TDRD5 (Tudor domain-containing protein 5) in Homo sapiens

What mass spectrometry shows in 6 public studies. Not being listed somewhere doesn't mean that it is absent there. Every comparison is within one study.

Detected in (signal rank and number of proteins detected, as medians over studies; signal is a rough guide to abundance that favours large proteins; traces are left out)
- hCMEC/D3 cells [rank 910 of 3200 (1 study)]
- fibroblasts [rank 2900 of 4700 (2 studies, 2600 to 3100)]
- skeletal muscle [rank 3200 of 5100 (1 study)]
- MDA-MB-231 cells [rank 4000 of 6400 (1 study)]

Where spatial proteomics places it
- nucleus (UniProt gives cytoplasm) [NCI-H2009 cells]